**SUGP2, Uncharacterized protein, Gallus gallus**

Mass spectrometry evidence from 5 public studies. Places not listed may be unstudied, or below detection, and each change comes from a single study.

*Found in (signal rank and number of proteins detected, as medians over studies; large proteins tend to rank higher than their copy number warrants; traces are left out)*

* brain: rank 2100 of 6300 (1 study)
* chondrogenic micromass culture: rank 2600 of 5900 (1 study)
* midbrain: rank 2700 of 5800 (1 study)
* bursa of Fabricius (Gallus gallus with Reticuloendotheliosis virus): rank 2600 of 5600 (1 study)
* DT40 cells: rank 4100 of 6100 (1 study)

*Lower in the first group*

* day 15 vs day 1 of chondrogenic culture [chondrogenic micromass cultures from chicken embryonic limb bud chondroprogenitor cells]: quantified only in Day 1 (n=3)
* day 6 vs day 1 of chondrogenic culture [chondrogenic micromass cultures from chicken embryonic limb bud chondroprogenitor cells]: 1.9x (n=3)